## eef1b2, Elongation factor 1-beta in Danio rerio

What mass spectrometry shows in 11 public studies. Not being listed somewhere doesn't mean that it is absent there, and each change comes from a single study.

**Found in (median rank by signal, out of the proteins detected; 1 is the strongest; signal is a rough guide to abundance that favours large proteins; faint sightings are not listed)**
- larval trunk  #140 of 5700 (1 study)
- endothelial cells  #180 of 2000 (1 study)
- liver  #340 of 3000 (2 studies, 220 to 460)
- PAC2 cells  #530 of 6400 (1 study)
- eye  #410 of 2700 (1 study)
- testis  #270 of 1100 (1 study)
- larva  #510 of 3700 (2 studies, 170 to 850)
- ventricle  #870 of 5000 (1 study)
- atrium  #920 of 5300 (1 study)
- telencephalon  #460 of 700 (1 study)
- heart  #740 of 1200 (1 study)